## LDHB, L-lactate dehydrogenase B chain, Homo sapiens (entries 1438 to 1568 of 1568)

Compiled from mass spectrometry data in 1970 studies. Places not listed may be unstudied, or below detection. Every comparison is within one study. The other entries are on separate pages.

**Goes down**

  hepatocellular carcinoma vs intrahepatic cholangiocarcinoma on normal liver — fresh-frozen tumour tissue from patients with liver or bile duct cancers — 4-fold (n=6)
  M1 macrophages vs monocytes — monocyte-derived myeloid cells from healthy human blood donors vs monocytes from healthy human blood donors — 2-fold (n=3)
  TGF-β1 (10 days) vs untreated — human MCF10A cells — 1.4-fold (n=2)
  fixed for 24 h (0.3) vs fresh — single human MDA cells — 1.8-fold (n=19)
  fixed for 24 h (1) vs fresh — single human MDA cells — 2.1-fold (n=19)
  MDA-MB-231 triple-negative breast cancer cells vs non-tumorigenic MCF-10A cells — human MDA-MB-231 breast cancer cells vs human MCF-10A breast epithelial cells — 1.7-fold (n=9)
  neural progenitor cells vs pluripotent stem cells — neural progenitor cells differentiated from human induced pluripotent stem cells vs human induced pluripotent stem cells — 1.7-fold (n=6)
  pancreatic ductal adenocarcinoma vs normal — formalin-fixed paraffin-embedded pancreas tissue from people — 2.7-fold (n=9)
  PC3 prostate cancer cells vs benign RWPE-1 cells, both in MEM — human PC3 prostate cancer cells vs human RWPE-1 benign prostate epithelial cells — 2.3-fold (n=3)
  blood frozen at -80 °C for 21 days vs fresh, ghosts — hemoglobin-depleted erythrocyte ghosts from human donor blood — 14-fold (n=3)
  blood frozen at -80 °C for 21 days vs fresh, extruded vesicles — erythrocyte membrane vesicles extruded from ghosts of human donor erythrocytes — 82-fold (n=3)
  blood frozen at -80 °C for 21 days vs fresh, ultracentrifuged vesicles — erythrocyte membrane vesicles from human donor erythrocytes, purified by ultracentrifugation on a citrate cushion — 18-fold (n=3)
  day 8 vs day 0 of neuronal induction, 3D culture — human ReNcell neural stem cells differentiated into neurons — 1.4-fold (n=2)
  day 18 vs day 0 of neuronal induction, 3D culture — human ReNcell neural stem cells differentiated into neurons — 1.8-fold (n=2)
  differentiated vs undifferentiated, wild type — human SH-SY5Y neuroblastoma cells — 2.1-fold (n=3)
  retinoic acid in 10% FBS for 6 days vs undifferentiated — human SH-SY5Y neuroblastoma cells — 1.9-fold (n=3)
  retinoic acid then retinoic acid plus TPA in 10% FBS for 6 days vs undifferentiated — human SH-SY5Y neuroblastoma cells — 1.7-fold (n=3)
  retinoic acid in 3% FBS for 6 days vs undifferentiated — human SH-SY5Y neuroblastoma cells — 1.7-fold (n=3)
  oxaliplatin vs untreated, both with scramble siRNA — human SW620 colorectal cancer cells — 2.9-fold (n=3)
  oxaliplatin vs untreated, both with OGT knockdown — human SW620 colorectal cancer cells — 1.5-fold (n=3)
  M1 polarisation (IFN-γ and LPS) vs unpolarised M0 — serum-free conditioned medium from PMA-differentiated human THP-1 macrophages — 1.7-fold (n=3)
  PMA-differentiated M0 macrophages vs undifferentiated THP-1 monocytes — PMA-differentiated human THP-1 macrophages vs human THP-1 cells — 1.7-fold (n=3)
  U266 EVs vs MM.1s EVs — extracellular vesicles from human U266 multiple myeloma cells vs extracellular vesicles from human MM.1s multiple myeloma cells — 2.6-fold (n=3)
  olaparib vs DMSO, both ARH3 knockout with 90 min H2O2 — chromatin fraction of human U2OS ARH3 knockout cells — 1.5-fold (n=4)
  CKD stage 5 vs healthy controls — urine of adult people — 7.2-fold (n=6)
  CKD stage 5 vs CKD stage 1 — urine of adult people — 6.5-fold (n=9)

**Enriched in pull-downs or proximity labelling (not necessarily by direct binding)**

  FLAG-AK2 pull-down vs empty vector pull-down, both SDA crosslinked in cells — anti-FLAG pull-downs from human 293 cells transfected with FLAG-AK2 vs anti-FLAG pull-downs from human 293 cells transfected with empty vector — 3.5-fold (n=3)
  HA-SARS-CoV-2 ORF3 pull-down vs control pull-down — anti-HA pull-downs from human A549 cells expressing HA-tagged viral proteins — 7.7-fold (n=4)
  NCAP-GFP-His pull-down vs GFP-His alone, both after 100 µM arsenite for 1 h — anti-His pull-downs from human A549 lung carcinoma cells transfected with GFP-His-tagged constructs — 2.6-fold (n=3)
  NCAP-GFP-His pull-down vs GFP-His alone, both untreated — anti-His pull-downs from human A549 lung carcinoma cells transfected with GFP-His-tagged constructs — quantified only in NCAP, untreated (n=3)
  CLN3-HA pull-down under starvation vs control pull-down — anti-HA immunoprecipitates from human ARPE19 cells with doxycycline-inducible CLN3-HA — 2.1-fold (n=3)
  mutant GFP-ELOF1 pull-down vs GFP alone, untreated — GFP pull-downs from chromatin-enriched fractions of human cells — quantified only in ELOF1 mutant (n=4)
  NDUFA9 pull-down vs mitochondrial-targeted control, empty vector, DMSO — streptavidin pull-downs of mitochondrial fractions from human cultured cells expressing TurboID (BF) fusions — 2.6-fold (n=3)
  ATP5A pull-down vs mitochondrial-targeted control, empty vector, DMSO — streptavidin pull-downs of mitochondrial fractions from human cultured cells expressing TurboID (BF) fusions — 2.4-fold (n=3)
  RBM42-APEX2 pull-down vs parental control without APEX2, untreated — streptavidin pull-downs of biotinylated nuclear proteins from human HCT116 cells — 8.1-fold (n=3)
  RBM42-APEX2 pull-down vs parental control without APEX2, both etoposide-treated — streptavidin pull-downs of biotinylated nuclear proteins from human HCT116 cells — 17-fold (n=3)
  PP1alpha pull-down vs GFP alone — Strep-Tactin pull-downs from human HEK293 Flp-In T-REx cells stably expressing Strep-HA tagged bait proteins — 3.9-fold (n=3)
  FLAG-POLR3B R103H pull-down vs empty FLAG vector, both with riluzole — anti-FLAG pull-downs from human HEK293 cells transfected with FLAG-tagged constructs — 2.6-fold (n=3)
  APEX2-ULK1 vs APEX2 alone, both with non-targeting siRNA — APEX2 proximity-labelling streptavidin pull-downs from human HEK293 Flp-In T-REx cells — 3.7-fold (n=3)
  APEX2-ULK1 vs APEX2 alone, both with FIP200 siRNA — APEX2 proximity-labelling streptavidin pull-downs from human HEK293 Flp-In T-REx cells — 2.8-fold (n=3)
  EGFP-MAST1 truncation mast116 pull-down vs EGFP alone — GFP-Trap pull-downs from human HEK293 cells overexpressing EGFP-tagged constructs — 8.9-fold (n=3)
  EGFP-MAST1 truncation mast168 pull-down vs EGFP alone — GFP-Trap pull-downs from human HEK293 cells overexpressing EGFP-tagged constructs — 11-fold (n=3)
  anti-FLAG pull-down of cytoplasmic (NES) 3xFLAG-RIPK2 vs IgG control pull-down — immunoprecipitates from RIPK2-knockout human HEK293T cells transfected with RIPK2 constructs — 2.4-fold (n=4)
  Ap3A photoaffinity probe with UV vs beads only — streptavidin pull-downs from human HEK293T cell lysate — 200-fold (n=3)
  Ap3A photoaffinity probe vs control compound con-1 — streptavidin pull-downs from human HEK293T cell lysate — 190-fold (n=3)
  Ap3A photoaffinity probe with UV vs without UV — streptavidin pull-downs from human HEK293T cell lysate — 4.3-fold (n=3)
  GFP-TRIB3 pull-down vs GFP alone — anti-GFP pull-downs from human HEK293T cells transiently expressing GFP-fusion proteins — 9.2-fold (n=3)
  GFP-TRIB3 C-terminal deletion pull-down vs GFP alone — anti-GFP pull-downs from human HEK293T cells transiently expressing GFP-fusion proteins — 12-fold (n=3)
  GFP-TRIB2 pull-down vs GFP alone — anti-GFP pull-downs from human HEK293T cells transiently expressing GFP-fusion proteins — 5.6-fold (n=3)
  TMEM192-3xHA vs TMEM192-2xFLAG IP, in parental cells — lysosome immunoprecipitations from human 293T cells expressing tagged TMEM192 — 3.6-fold (n=4)
  AIFM1-HA pull-down vs mock — anti-HA pull-downs from human HEK293T AIFM1 knockout cells — 4.9-fold (n=4)
  NUDT5-3xFlag pull-down vs untagged control pull-down — anti-FLAG pull-downs from human HEK293T cells — 2.1-fold (n=3, technical repeats)
  WEL028 (1 µM, 48 h) probe pull-down vs DMSO vehicle, FES S700C knock-in — WEL028 probe streptavidin pull-downs from human HL-60 cells differentiated towards macrophages with PMA (16 nM, 48 h) — 2.6-fold (n=3)
  His-VHHp62 pull-down vs beads without VHHp62 — anti-His magnetic bead pull-downs from lysates of human Huh7 cells — 3.1-fold (n=3)
  ISG15 pull-down in wild-type vs ISG15 knockout cells — anti-ISG15 immunoprecipitates from human MDA-MB-231 breast cancer cells — quantified only in wild type (n=2)
  BirA*-KRasG12V pull-down vs BirA* alone, cells on plastic dishes — streptavidin pull-downs from a human pancreatic cell line (KP4, Suit-2 or h6c7) expressing BirA* constructs — quantified only in KRas plastic (n=3)
  HA-NPHP4 wild-type pull-down vs HA-GFP alone — anti-HA pull-downs from human SK-N-BE2 neuroblastoma cells expressing HA-tagged proteins — 3.7-fold (n=4)
  HA-NPHP4 S862N pull-down vs HA-GFP alone — anti-HA pull-downs from human SK-N-BE2 neuroblastoma cells expressing HA-tagged proteins — 3.9-fold (n=4)
  RNF4-TULIP2 pull-down vs RNF4-TULIP2-ΔGG pull-down — Ni-NTA pull-downs of RNF4-TULIP2 constructs from human U2OS cells — 2-fold (n=2)
  YFP-PML pull-down vs wild-type control pull-down, both treated with 1 uM arsenic for 2 h — anti-GFP nanobody pull-downs from nuclear extracts of human U2OS cells — 4.7-fold (n=4)
  GFP-VPS4a pull-down vs GFP control pull-down — anti-GFP pull-downs from human U2OS cells — quantified only in VPS4a bait (n=3)
  APEX2-ULK1 wild type vs APEX2 alone, both tethered to mitochondria — APEX2 proximity-labelling streptavidin pull-downs from human U2OS Flp-In T-REx cells expressing mitochondria-anchored FRB-FIS1 — 3.8-fold (n=3)
  biotin-labelled surface pull-down vs no-biotin control — surface-biotinylated proteins from human U-87 MG glioblastoma cells — quantified only in U87 biotin (n=3)

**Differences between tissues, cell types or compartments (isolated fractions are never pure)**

  embryonal carcinoma cells vs foreskin fibroblasts — Homo sapiens — 4.1-fold higher (n=3)
  primary adipocytes vs stromal vascular fraction — Homo sapiens — 9.1-fold higher (n=7)
  anion exchange late peak vs protein extract — guanidine-HCl extracts of thoracic aortic aneurysm tissue from patients — 1.6-fold higher (n=4)
  density fraction 4 (endo-lysosomal-enriched EVs) vs fraction 1 (plasma membrane-enriched EVs) — extracellular vesicles isolated by density gradient from postmortem brain tissue of individuals with Alzheimer's disease — 2.7-fold lower (n=8)
  density fraction 7 (mitochondria-enriched EVs) vs fraction 4 (endo-lysosomal-enriched EVs) — extracellular vesicles isolated by density gradient from postmortem brain tissue of individuals with Alzheimer's disease — 1.7-fold lower (n=8)
  density fraction 8 vs fraction 1 — extracellular vesicles isolated by density gradient from postmortem brain tissue of individuals with Alzheimer's disease — 2.5-fold lower (n=5)
  milk fat globule membrane fraction vs intact milk fat globules — washed milk fat globules from human breast milk — 2.3-fold lower (n=12)
  CAF secretome vs colorectal cancer cell secretome — Homo sapiens culture medium — 1.8-fold lower (n=9)
  MAIT cells vs non-MAIT CD3+ T cells — FACS-sorted T cell populations from peripheral blood of healthy adult volunteers — 2.6-fold lower (n=3)
  MAIT cells vs non-MAIT CD8+ T cells — FACS-sorted T cell populations from peripheral blood of healthy adult volunteers — 2.6-fold lower (n=3)
  nucleus vs cytosol, resting cells — Homo sapiens CD4+ T cells — 7-fold lower (n=3)
  membrane/organelle fraction vs cytosol, resting cells — Homo sapiens CD4+ T cells — 4.2-fold lower (n=3)
  CD8+ T cells vs B cells — Homo sapiens — 3.9-fold higher (n=4)
  isolated cerebral vessels vs bulk cortical tissue — cortical brain tissue of healthy adult humans — 13-fold lower (n=4)
  nucleus vs cytoplasm in mock-infected cells — Homo sapiens cultured cells — 5.4-fold lower (n=4)
  exomeres vs extracellular vesicle pellet, 2D culture — conditioned medium of human DiFi colorectal cancer cells — 5.1-fold higher (n=3)
  supermeres vs extracellular vesicle pellet, 2D culture — conditioned medium of human DiFi colorectal cancer cells — 6.2-fold higher (n=3)
  exomeres vs extracellular vesicle pellet, 3D culture — conditioned medium of human DiFi colorectal cancer cells — 2-fold higher (n=3)
  non-vesicular fraction vs small EVs — conditioned medium of human DiFi colorectal cancer cells grown in a 3D hollow-fiber bioreactor — 3.1-fold lower (n=4)
  embryonic stem cells vs foreskin fibroblasts — Homo sapiens — 2-fold higher (n=3)
  fibroblasts vs embryonic stem cells — Homo sapiens — 5.3-fold lower (n=3)
  foreskin fibroblasts vs H9 embryonic stem cells — Homo sapiens — 1.6-fold lower (n=3)
  nuclear vs cytoplasmic fraction, mock-infected — Homo sapiens foreskin fibroblasts — 14-fold lower (n=3)
  tumor cell regions vs cancer-associated fibroblast regions — Homo sapiens — 2.8-fold lower (n=3)
  nuclear fraction vs cytoplasmic fraction — Homo sapiens HEK293F cells — 19-fold lower (n=4)
  hepatic stellate cells vs hepatocytes — Homo sapiens — 52-fold higher (n=3)
  HepG2 cells vs PH5CH hepatocytes — Homo sapiens — 8.1-fold lower (n=3)
  HLE cells vs PH5CH hepatocytes — Homo sapiens — 1.9-fold lower (n=3)
  HUVECs vs iPSCs — Homo sapiens — 1.8-fold lower (n=3)
  KURAMOCHI vs OVSAHO cells — Homo sapiens — 1.5-fold lower (n=6)
  KURAMOCHI vs NIHOVCAR3 cells — Homo sapiens — 2.1-fold lower (n=6)
  liver sinusoidal endothelial cells vs hepatocytes — Homo sapiens — 55-fold higher (n=3)
  MCF-7 vs HEK293 cells — Homo sapiens — 71-fold lower (n=3)
  MDA-MB-231 exosomes vs MCF7 exosomes — Homo sapiens extracellular vesicles — 16-fold higher (n=4)
  MoVes vs small EVs — extracellular vesicles from human MDA-MB-231 breast cancer cells — 2-fold higher (n=3)
  monocytes vs CD8+ T cells — Homo sapiens — 2.6-fold lower (n=4)
  extracellular vesicle fraction vs soluble factor fraction — serum-free conditioned medium of human MRC5 lung fibroblasts — 20-fold lower (n=5)
  nucleus vs whole cell input — human neural stem cells — 2.2-fold lower (n=4)
  nucleus vs cytosol — human neural stem cells — 2.6-fold lower (n=4)
  islets vs exocrine tissue, non-pregnant — Homo sapiens — 4.5-fold lower (n=6)
  stroma vs tumor epithelium — Homo sapiens — 3.6-fold higher (n=15)
  large EVs vs small EVs, both from non-demented controls — Homo sapiens prefrontal cortex — 3.4-fold higher (n=3, technical repeats)
  red blood cells vs dermal interstitial fluid — Homo sapiens — 11-fold higher (n=5)
  RKO cells vs iPSCs — Homo sapiens — 1.8-fold higher (n=3)
  type II vs type I fibers, before training — Homo sapiens skeletal muscle — 6.1-fold lower (n=12)
  type II vs type I fibers, before training — Homo sapiens skeletal muscle — 4.7-fold lower (n=12)
  fast-twitch vs slow-twitch fibers, before training — Homo sapiens skeletal muscle fibers — 9.7-fold lower (n=5)
  tumor cell compartment vs stroma compartment, primary tumor — Homo sapiens — 2.3-fold lower (n=12)
  spinal cord vs cerebral cortex — formalin-fixed paraffin-embedded mid-gestation human fetal brain tissue (14-16 gestational weeks) — 1.7-fold higher (n=6)
  small extracellular vesicles vs cell lysate — human SW620 colorectal cancer cells — 1.6-fold lower (n=3)
  extruded nanovesicles vs whole cell lysate — Homo sapiens trophectoderm stem cells — 6.1-fold lower (n=5)
  type 2 vs type 1 fibres, before training — Homo sapiens — 4.1-fold lower (n=5)
  whole adipose tissue vs stromal vascular fraction — Homo sapiens — 3.9-fold higher (n=7)
  purified myelin vs white matter homogenate — Homo sapiens white matter — 8.7-fold lower (n=2)

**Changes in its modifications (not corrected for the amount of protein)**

  K318 acetylation (P07195): HDAC3 knockout with catalytically inactive HDAC3 vs wild type — human HAP1 cells — 1.4-fold lower (n=3)
  K329 acetylation (P07195): HDAC3 knockout with catalytically inactive HDAC3 vs wild type — human HAP1 cells — 1.5-fold lower (n=3)
  K7 acetylation (P07195): KANSL2 knockout vs wild type — human JJN3 multiple myeloma cells — 1.4-fold higher (n=4)
  S320 phosphorylation (P07195): USP7 inhibitor (2 h) vs untreated — human retinal pigment epithelial cells — 2.3-fold higher (n=3)
  S320 phosphorylation (P07195): USP7 inhibitor (4 h) vs untreated — human retinal pigment epithelial cells — 5.3-fold higher (n=2)
  T18 phosphorylation (P07195): additional 10% serum (10 min) vs untreated — human SU-DHL-4 cells — 15-fold higher (n=4)
  T302 and/or S303 phosphorylation (P07195): brigatinib (2.5 µM, 24 h) vs untreated — human OVCAR-8 ovarian cancer cells — 1.7-fold lower (n=3)
  Y240 phosphotyrosine (P07195): CRP-XL (10 µg/ml, 5 min) vs resting — washed blood platelets from healthy adult volunteers — 1.6-fold lower (n=5)
  Y240 phosphorylation (P07195): osimertinib-resistant AZR3 vs sensitive parental, both DMSO-treated — human H1975 lung adenocarcinoma cells — 1.6-fold higher (n=3)
  Y240 tyrosine phosphorylation (P07195): CSK inhibitor (15 min) vs DMSO — human HBL1 B-cell lymphoma cells — 1.8-fold lower (n=3)
  Y240 phosphorylation (P07195): erdafitinib-resistant vs parental — human JMSU1 bladder cancer cells — 11-fold higher (n=3)
  Y240 phosphorylation (P07195): imatinib vs untreated in K562 — human K562 chronic myeloid leukemia cells and their imatinib-resistant derivative ImR — 2.3-fold lower (n=4)
  Y240 phosphorylation (P07195): pancreatic tumor vs non-tumor tissue — human pancreatic tissue — 2.1-fold lower (n=15)
  Y240 tyrosine phosphorylation (P07195): CSK inhibitor (15 min) vs DMSO — human TMD8 B-cell lymphoma cells — 1.9-fold lower (n=3)